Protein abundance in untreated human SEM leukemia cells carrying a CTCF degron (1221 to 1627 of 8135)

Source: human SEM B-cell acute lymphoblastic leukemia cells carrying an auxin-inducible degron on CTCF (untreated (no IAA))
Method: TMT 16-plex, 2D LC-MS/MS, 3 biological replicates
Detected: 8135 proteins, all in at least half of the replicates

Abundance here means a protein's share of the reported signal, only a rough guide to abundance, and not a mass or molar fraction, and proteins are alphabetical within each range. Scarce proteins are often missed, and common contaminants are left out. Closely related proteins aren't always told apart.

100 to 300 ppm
ABCF1, ATP-binding cassette sub-family F member 1
ACAP2, Arf-GAP with coiled-coil, ANK repeat and PH domain-containing protein 2
ACSL4, Long-chain-fatty-acid--CoA ligase 4
ACTL6A, Actin-like protein 6A
ACTR2, Actin-related protein 2
ADNP, Activity-dependent neuroprotector homeobox protein
ADRM1, Proteasomal ubiquitin receptor ADRM1
ADSS2, Adenylosuccinate synthetase isozyme 2
AFF3, AF4/FMR2 family member 3
AGFG1, Arf-GAP domain and FG repeat-containing protein 1
AGPS, Alkyldihydroxyacetonephosphate synthase, peroxisomal
AHCYL1, S-adenosylhomocysteine hydrolase-like protein 1
AIP, AH receptor-interacting protein
AK2, Adenylate kinase 2, mitochondrial
ALDH18A1, Delta-1-pyrroline-5-carboxylate synthase
ALDH7A1, Alpha-aminoadipic semialdehyde dehydrogenase
ANXA6, Annexin A6
ANXA7, Annexin A7
AP1G1, AP-1 complex subunit gamma-1
AP3S1, AP-3 complex subunit sigma-1
ARF4, ADP-ribosylation factor 4
ARF5, ADP-ribosylation factor 5
ARHGAP17, Rho GTPase-activating protein 17
ARHGEF6, Rho guanine nucleotide exchange factor 6
ARID2, AT-rich interactive domain-containing protein 2
ARPC5L, Actin-related protein 2/3 complex subunit 5-like protein
ARPP19, cAMP-regulated phosphoprotein 19
ATAD3B, ATPase family AAA domain-containing protein 3B
ATP2A1, Sarcoplasmic/endoplasmic reticulum calcium ATPase 1
ATP2B1, Plasma membrane calcium-transporting ATPase 1
ATP2B4, Plasma membrane calcium-transporting ATPase 4
ATP5MG, ATP synthase F(0) complex subunit g, mitochondrial
ATP6V1B2, V-type proton ATPase subunit B, brain isoform
B4DIU6, cDNA FLJ59542, highly similar to Sad1/unc-84-like protein 2
B4DM78, cDNA FLJ58199, highly similar to Fragile X mental retardation syndrome-related protein 1
B4DSU9, cDNA FLJ58421, highly similar to Cleavage and polyadenylation specificity factor 6
B4DU15, cDNA FLJ54549, highly similar to Pumilio homolog 1
B4DUT2, Protein KRI1 homolog
B4DZH4, cDNA FLJ59078, highly similar to Ran-binding protein 2-like 6
B4DZW0, cDNA FLJ58821, highly similar to Septin-6
B4E2A6, cDNA FLJ55508, highly similar to Sad1/unc-84-like protein 2
BCL7A, B-cell CLL/lymphoma 7 protein family member A
BRD4, Bromodomain-containing protein 4
BUB1B, Mitotic checkpoint serine/threonine-protein kinase BUB1 beta
C19orf53, Leydig cell tumor 10 kDa protein homolog
CALU, Calumenin
CAST, Calpastatin
CBLL1, E3 ubiquitin-protein ligase Hakai
CBX1, Chromobox protein homolog 1
CCAR1, Cell division cycle and apoptosis regulator protein 1
CCDC12, Coiled-coil domain-containing protein 12
CCDC124, Coiled-coil domain-containing protein 124
CCDC50, Coiled-coil domain-containing protein 50
CCDC86, Coiled-coil domain-containing protein 86
CCNA2, Cyclin-A2
CD99, CD99 antigen
CDADC1_49822131_528aa
CDC27_45266615_22aa
CDC73, Parafibromin
CDK11A_1677193_42aa
CDK13, Cyclin-dependent kinase 13
CDK6, Cyclin-dependent kinase 6
CDKN2C, Cyclin-dependent kinase 4 inhibitor C
CDV3, CDV3 homolog (Mouse), isoform CRA_a
CENPA_27008946_43aa
CENPF, Centromere protein F
CFDP1, Craniofacial development protein 1
CGGBP1, CGG triplet repeat-binding protein 1
CHD1, Chromodomain-helicase-DNA-binding protein 1
CHD3, Chromodomain-helicase-DNA-binding protein 3
CHMP1B, Charged multivesicular body protein 1b
CKAP2, Cytoskeleton-associated protein 2
CKS1B, Cyclin-dependent kinases regulatory subunit 1
CKS2, Cyclin-dependent kinases regulatory subunit 2
CLINT1, Clathrin interactor 1
CLTB, Clathrin light chain B
CLUH, Clustered mitochondria protein homolog
COA7, Cytochrome c oxidase assembly factor 7
COPS5, COP9 signalosome complex subunit 5
COX6C, Cytochrome c oxidase subunit 6C
CPNE3, Copine-3
CREBBP, CREB-binding protein
CROCC2, Ciliary rootlet coiled-coil protein 2
CRYZ, Quinone oxidoreductase
CTDSPL2, CTD small phosphatase-like protein 2
CTNNBL1, Beta-catenin-like protein 1
CTR9, RNA polymerase-associated protein CTR9 homolog
CUL1, Cullin-1
CUTC, Copper homeostasis protein cutC homolog
CWC15, Spliceosome-associated protein CWC15 homolog
CWC22, Pre-mRNA-splicing factor CWC22 homolog
CYFIP1, Cytoplasmic FMR1-interacting protein 1
DAZAP1, DAZ-associated protein 1
DCTN2, Dynactin subunit 2
DCUN1D1, DCN1-like protein 1
DDAH2, Putative hydrolase DDAH2
DDOST, Dolichyl-diphosphooligosaccharide--protein glycosyltransferase 48 kDa subunit
DDX24, ATP-dependent RNA helicase DDX24
DDX52, Probable ATP-dependent RNA helicase DDX52
DDX54, ATP-dependent RNA helicase DDX54
DECR1, 2,4-dienoyl-CoA reductase [(3E)-enoyl-CoA-producing], mitochondrial
DENR, Density-regulated protein
DHX15, ATP-dependent RNA helicase DHX15
DHX16, Pre-mRNA-splicing factor ATP-dependent RNA helicase DHX16
DHX30, ATP-dependent RNA helicase DHX30
DHX38, Pre-mRNA-splicing factor ATP-dependent RNA helicase PRP16
DIS3, Exosome complex exonuclease RRP44
DLAT, Dihydrolipoyllysine-residue acetyltransferase component of pyruvate dehydrogenase complex, mitochondrial
DNAJA2, DnaJ homolog subfamily A member 2
DNAJB11, DnaJ homolog subfamily B member 11
DNAJC13, DnaJ homolog subfamily C member 13
DOCK8, Dedicator of cytokinesis protein 8
DST, Dystonin
E9PSI1, Transmembrane 9 superfamily member
EBF1, Transcription factor COE1
EEF1E1, Eukaryotic translation elongation factor 1 epsilon-1
EHD4, EH domain-containing protein 4
EIF2S2, Eukaryotic translation initiation factor 2 subunit 2
EIF3H, Eukaryotic translation initiation factor 3 subunit H
EIF3L, Eukaryotic translation initiation factor 3 subunit L
EIF4E, Eukaryotic translation initiation factor 4E
EIF5, Eukaryotic translation initiation factor 5
ELF1, ETS-related transcription factor Elf-1
ENOPH1, Enolase-phosphatase E1
ENY2, Transcription and mRNA export factor ENY2
EP300, Histone acetyltransferase p300
ERP44, Endoplasmic reticulum resident protein 44
ESYT2, Extended synaptotagmin-2
EVL, Ena/VASP-like protein
EWSR1, RNA-binding protein EWS
EXOSC7, Exosome complex component RRP42
FAF2, FAS-associated factor 2
FAM107B, Protein FAM107B
FDPS, Farnesyl pyrophosphate synthase
FER1L4, Fer-1-like protein 4
FKBP15, FK506-binding protein 15
FLII, Protein flightless-1 homolog
FLJ00163, FLJ00163 protein
FLNC, Filamin-C
FMR1, Fragile X messenger ribonucleoprotein 1
G3BP2, Ras GTPase-activating protein-binding protein 2
GABARAP, Gamma-aminobutyric acid receptor-associated protein
GALNT1, Polypeptide N-acetylgalactosaminyltransferase 1
GAPVD1, GTPase-activating protein and VPS9 domain-containing protein 1
GATAD2B, Transcriptional repressor p66-beta
GEMIN5, Gem-associated protein 5
GINS3, DNA replication complex GINS protein PSF3
GOLPH3, Golgi phosphoprotein 3
GPKOW, G-patch domain and KOW motifs-containing protein
GRK2, Beta-adrenergic receptor kinase 1
GRSF1, G-rich sequence factor 1
GSN, Gelsolin
GTF2F1, General transcription factor IIF subunit 1
GTF3C5, General transcription factor 3C polypeptide 5
HACD3, Very-long-chain (3R)-3-hydroxyacyl-CoA dehydratase 3
HBS1L, HBS1-like protein
HCFC2, Host cell factor 2
HM13, Signal peptide peptidase
HMGN3, High mobility group nucleosome-binding domain-containing protein 3
HPRT1, Hypoxanthine-guanine phosphoribosyltransferase
HSD17B10, 3-hydroxyacyl-CoA dehydrogenase type-2
HSD17B4, Peroxisomal multifunctional enzyme type 2
HTATSF1, 17S U2 SnRNP complex component HTATSF1
HUWE1, E3 ubiquitin-protein ligase HUWE1
IGF2R, Cation-independent mannose-6-phosphate receptor
IKZF1, DNA-binding protein Ikaros
IKZF3, Zinc finger protein Aiolos
ILK, Scaffold protein ILK
IQGAP2, Ras GTPase-activating-like protein IQGAP2
IST1, IST1 homolog
IWS1, Protein IWS1 homolog
JPT1, Jupiter microtubule associated homolog 1
KAT7, Histone acetyltransferase KAT7
KIF21B, Kinesin-like protein KIF21B
KIF5A, Kinesin heavy chain isoform 5A
KRI1, Protein KRI1 homolog
LACTB2, Endoribonuclease LACTB2
LARP1B, La-related protein 1B
LARP7, La-related protein 7
LETM1, Mitochondrial proton/calcium exchanger protein
LGALS3BP, Galectin-3-binding protein
LIMS1, LIM and senescent cell antigen-like-containing domain protein 1
LINC00707_6879941_104aa
LONP1, Lon protease homolog, mitochondrial
LSM6, U6 snRNA-associated Sm-like protein LSm6
LZIC, Protein LZIC
MACF1, Microtubule-actin cross-linking factor 1, isoforms 1/2/3/4/5
MACROH2A1, Core histone macro-H2A.1
MAGT1, Dolichyl-diphosphooligosaccharide--protein glycosyltransferase subunit MAGT1
MARCKS, Myristoylated alanine-rich C-kinase substrate
MAZ, Myc-associated zinc finger protein
MCTS1, Malignant T-cell-amplified sequence 1
MFAP1, Microfibrillar-associated protein 1
MICAL1, [F-actin]-monooxygenase MICAL1
MID1IP1, Mid1-interacting protein 1
MPST, 3-mercaptopyruvate sulfurtransferase
MRPL46, Large ribosomal subunit protein mL46
MRPS16, Small ribosomal subunit protein bS16m
MRPS26, Small ribosomal subunit protein mS26
MTHFD2, Bifunctional methylenetetrahydrofolate dehydrogenase/cyclohydrolase, mitochondrial
MTHFD2L, Bifunctional methylenetetrahydrofolate dehydrogenase/cyclohydrolase 2, mitochondrial
MYD88, Myeloid differentiation primary response protein MyD88
MYL12B, Myosin regulatory light chain 12B
MYL9, Myosin regulatory light polypeptide 9
MYO18A, Unconventional myosin-XVIIIa
MYO1B, Unconventional myosin-Ib
MYO1F, Unconventional myosin-If
NAMPT, Nicotinamide phosphoribosyltransferase
NANS, N-acetylneuraminate-9-phosphate synthase
NAPA, Alpha-soluble NSF attachment protein
NARS1, Asparagine--tRNA ligase, cytoplasmic
NCBP1, Nuclear cap-binding protein subunit 1
NCOA5, Nuclear receptor coactivator 5
NDUFB6, NADH dehydrogenase [ubiquinone] 1 beta subcomplex subunit 6
NDUFS7, NADH dehydrogenase [ubiquinone] iron-sulfur protein 7, mitochondrial
NHERF1, Na(+)/H(+) exchange regulatory cofactor NHE-RF1
NIP7, 60S ribosome subunit biogenesis protein NIP7 homolog
NIPSNAP1, Protein NipSnap homolog 1
NIPSNAP2, Protein NipSnap homolog 2
NIT2, Omega-amidase NIT2
NKRF, NF-kappa-B-repressing factor
NNT, NAD(P) transhydrogenase, mitochondrial
NOC3L, Nucleolar complex protein 3 homolog
NOL11, Nucleolar protein 11
NPM3, Nucleoplasmin-3
NSUN2, RNA cytosine C(5)-methyltransferase NSUN2
NUB1, NEDD8 ultimate buster 1
NUDCD1, NudC domain-containing protein 1
NUDT21, Cleavage and polyadenylation specificity factor subunit 5
NUP133, Nuclear pore complex protein Nup133
NUP205, Nuclear pore complex protein Nup205
NUP210, Nuclear pore membrane glycoprotein 210
NUP54, Nucleoporin p54
OPA1, Dynamin-like GTPase OPA1, mitochondrial
OTUB1, Ubiquitin thioesterase OTUB1
OXSR1, Serine/threonine-protein kinase OSR1
PACSIN1, Protein kinase C and casein kinase substrate in neurons protein 1
PALM2AKAP2, PALM2-AKAP2 fusion protein
PAN3, PAN2-PAN3 deadenylation complex subunit PAN3
PARN, Poly(A)-specific ribonuclease PARN
PCMT1, Protein-L-isoaspartate(D-aspartate) O-methyltransferase
PELP1, Proline-, glutamic acid- and leucine-rich protein 1
PGM1, Phosphoglucomutase-1
PGP, Glycerol-3-phosphate phosphatase
PGRMC1, Membrane-associated progesterone receptor component 1
PIK3AP1, Phosphoinositide 3-kinase adapter protein 1
PITPNB, Phosphatidylinositol transfer protein beta isoform
PLIN2, Perilipin-2
PMPCA, Mitochondrial-processing peptidase subunit alpha
PNO1, RNA-binding protein PNO1
PNPT1, Polyribonucleotide nucleotidyltransferase 1, mitochondrial
POLR2E, DNA-directed RNA polymerases I, II, and III subunit RPABC1
POLR2H, DNA-directed RNA polymerases I, II, and III subunit RPABC3
PPID, Peptidyl-prolyl cis-trans isomerase D
PPIL3, Peptidyl-prolyl cis-trans isomerase-like 3
PPP1CB, Serine/threonine-protein phosphatase PP1-beta catalytic subunit
PPP2R2A, Serine/threonine-protein phosphatase 2A 55 kDa regulatory subunit B alpha isoform
PPP2R2B, Serine/threonine-protein phosphatase 2A 55 kDa regulatory subunit B beta isoform
PPP6C, Serine/threonine-protein phosphatase 6 catalytic subunit
PREP, Prolyl endopeptidase
PRKACA, cAMP-dependent protein kinase catalytic subunit alpha
PRKAR1B, cAMP-dependent protein kinase type I-beta regulatory subunit
PRKCD, Protein kinase C delta type
PROM1, Prominin-1
PRPF38B, Pre-mRNA-splicing factor 38B
PRPF4, U4/U6 small nuclear ribonucleoprotein Prp4
PRPF40A, Pre-mRNA-processing factor 40 homolog A
PRPSAP2, Phosphoribosyl pyrophosphate synthase-associated protein 2
PSMA2, Proteasome subunit alpha type-2
PSMB10, Proteasome subunit beta type-10
PSMB6, Proteasome subunit beta type-6
PSMC2, 26S proteasome regulatory subunit 7
PSMD1, 26S proteasome non-ATPase regulatory subunit 1
PSMD14, 26S proteasome non-ATPase regulatory subunit 14
PSME3IP1, PSME3-interacting protein
PTCD3, Small ribosomal subunit protein mS39
PTK2B, Protein-tyrosine kinase 2-beta
PTPA, Serine/threonine-protein phosphatase 2A activator
PTPN11, Tyrosine-protein phosphatase non-receptor type 11
PUM1, Pumilio homolog 1
PURA, Transcriptional activator protein Pur-alpha
Q96ND1, cDNA FLJ31053 fis, clone HSYRA2000640, highly similar to Homo sapiens FRG1 mRNA
QRICH1, Transcriptional regulator QRICH1
RAB18, Ras-related protein Rab-18
RAB35, Ras-related protein Rab-35
RABEP1, Rab GTPase-binding effector protein 1
RAD50, DNA repair protein RAD50
RANGAP1, Ran GTPase-activating protein 1
RBBP6, E3 ubiquitin-protein ligase RBBP6
RBM12, RNA-binding protein 12
RBM22, Pre-mRNA-splicing factor RBM22
RBM28, RNA-binding protein 28
RBM4, RNA-binding protein 4
RBM4B, RNA-binding protein 4B
RBMXL2, RNA-binding motif protein, X-linked-like-2
RCN1, Reticulocalbin-1
RCN2, Reticulocalbin-2
REXO4, RNA exonuclease 4
RGPD1, RANBP2-like and GRIP domain-containing protein 1
RGPD3, RanBP2-like and GRIP domain-containing protein 3
RNASEH2B, Ribonuclease H2 subunit B
RNF114, E3 ubiquitin-protein ligase RNF114
RNMT, mRNA cap guanine-N(7) methyltransferase
RNPEP, Aminopeptidase B
ROCK1, Rho-associated protein kinase 1
RP2, Protein XRP2
RPS12, Small ribosomal subunit protein eS12
RRP7A, Ribosomal RNA-processing protein 7 homolog A
RRS1, Ribosome biogenesis regulatory protein homolog
RTRAF, RNA transcription, translation and transport factor protein
S100A6, Protein S100-A6
SAFB2, Scaffold attachment factor B2
SCAF4, SR-related and CTD-associated factor 4
SCAI, Protein SCAI
SDAD1, Protein SDA1 homolog
SDHB, Succinate dehydrogenase [ubiquinone] iron-sulfur subunit, mitochondrial
SEC23B, Protein transport protein Sec23B
SEC31A, Protein transport protein Sec31A
SEC61A1, Protein transport protein Sec61 subunit alpha isoform 1
SERF2, Small EDRK-rich factor 2
SERPINB1, Leukocyte elastase inhibitor
SETX, Probable helicase senataxin
SLBP, Histone RNA hairpin-binding protein
SLC25A11, Mitochondrial 2-oxoglutarate/malate carrier protein
SLC39A11, Zinc transporter ZIP11
SMARCA2, SWI/SNF-related matrix-associated actin-dependent regulator of chromatin subfamily A member 2
SMARCA4, SWI/SNF-related matrix-associated actin-dependent regulator of chromatin subfamily A member 4
SMS, Spermine synthase
SMU1, WD40 repeat-containing protein SMU1
SNRNP40, U5 small nuclear ribonucleoprotein 40 kDa protein
SNRPB, Small nuclear ribonucleoprotein-associated proteins B and B'
SNRPC, U1 small nuclear ribonucleoprotein C
SNRPN, Small nuclear ribonucleoprotein-associated protein N
SNX5, Sorting nexin-5
SNX6, Sorting nexin-6
SPAG7, Sperm-associated antigen 7
SPCS3, Signal peptidase complex subunit 3
SPTBN4, Spectrin beta chain, non-erythrocytic 4
SRI, Sorcin
SRP54, Signal recognition particle subunit SRP54
SRPK1, SRSF protein kinase 1
SRSF9, Serine/arginine-rich splicing factor 9
SSBP1, Single-stranded DNA-binding protein, mitochondrial
STAT1, Signal transducer and activator of transcription 1-alpha/beta
STAT3, Signal transducer and activator of transcription 3
STAU1, Double-stranded RNA-binding protein Staufen homolog 1
STAU2, Double-stranded RNA-binding protein Staufen homolog 2
STOML2, Stomatin-like protein 2, mitochondrial
SUCLG2, Succinate--CoA ligase [GDP-forming] subunit beta, mitochondrial
SUGT1, Protein SGT1 homolog
SUMO3, Small ubiquitin-related modifier 3
SUPT5H, Transcription elongation factor SPT5
SUPT6H, Transcription elongation factor SPT6
TARS3, Threonine--tRNA ligase 2, cytoplasmic
TBL3, Transducin beta-like protein 3
TCERG1, Transcription elongation regulator 1
THYN1, Thymocyte nuclear protein 1
TIAL1, Nucleolysin TIAR
TK1, Thymidine kinase, cytosolic
TM9SF3, Transmembrane 9 superfamily member 3
TMED2, Transmembrane emp24 domain-containing protein 2
TMOD3, Tropomodulin-3
TMX1, Thioredoxin-related transmembrane protein 1
TNPO2, Transportin-2
TP53, Cellular tumor antigen p53
TRIP13, Pachytene checkpoint protein 2 homolog
TRNT1, CCA tRNA nucleotidyltransferase 1, mitochondrial
TRUB1, Pseudouridylate synthase TRUB1
TSFM, Elongation factor Ts, mitochondrial
TSN, Translin
TSR1, Pre-rRNA-processing protein TSR1 homolog
TSTD1, Thiosulfate:glutathione sulfurtransferase
TTF2, Transcription termination factor 2
TXLNA, Alpha-taxilin
UBA3, NEDD8-activating enzyme E1 catalytic subunit
UBE2C, Ubiquitin-conjugating enzyme E2 C
UBE2L6, Ubiquitin/ISG15-conjugating enzyme E2 L6
UBE2M, NEDD8-conjugating enzyme Ubc12
UBR4, E3 ubiquitin-protein ligase UBR4
USP9X_40945086_33aa
VARS1, Valine--tRNA ligase
VPS4A, Vacuolar protein sorting-associated protein 4A
VPS4B, Vacuolar protein sorting-associated protein 4B
WARS1, Tryptophan--tRNA ligase, cytoplasmic
WDHD1, WD repeat and HMG-box DNA-binding protein 1
WDR12, Ribosome biogenesis protein WDR12
WDR18, WD repeat-containing protein 18
WDR43, WD repeat-containing protein 43
XPNPEP1, Xaa-Pro aminopeptidase 1
XRCC1, DNA repair protein XRCC1
XRN2, 5'-3' exoribonuclease 2
YTHDF1, YTH domain-containing family protein 1
YTHDF2, YTH domain-containing family protein 2
YTHDF3, YTH domain-containing family protein 3
ZAP70, Tyrosine-protein kinase ZAP-70
ZC3H11A, Zinc finger CCCH domain-containing protein 11A
ZC3H18, Zinc finger CCCH domain-containing protein 18
ZC3H4, Zinc finger CCCH domain-containing protein 4
ZC3HAV1, Zinc finger CCCH-type antiviral protein 1
ZCCHC8, Zinc finger CCHC domain-containing protein 8
ZFYVE19, Abscission/NoCut checkpoint regulator
ZHX2, Zinc fingers and homeoboxes protein 2
ZMAT2, Zinc finger matrin-type protein 2
ZMYND8, MYND-type zinc finger-containing chromatin reader ZMYND8
ZNF326, DBIRD complex subunit ZNF326
ZNF512, Zinc finger protein 512
ZNF862, Zinc finger protein 862